# thiE, Thiamine-phosphate synthase, Streptomyces coelicolor

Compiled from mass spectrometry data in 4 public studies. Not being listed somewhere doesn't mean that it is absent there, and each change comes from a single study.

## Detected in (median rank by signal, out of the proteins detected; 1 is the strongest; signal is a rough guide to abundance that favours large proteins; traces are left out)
- cultured cells: no. 770 of 1900 (4 studies, 480 to 1300)

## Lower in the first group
- strain 2H1I vs wild type [Streptomyces coelicolor colonies grown on SFM agar]: 1.6× (n=3)
- strain 9H1A vs wild type [Streptomyces coelicolor colonies grown on SFM agar]: 2× (n=3)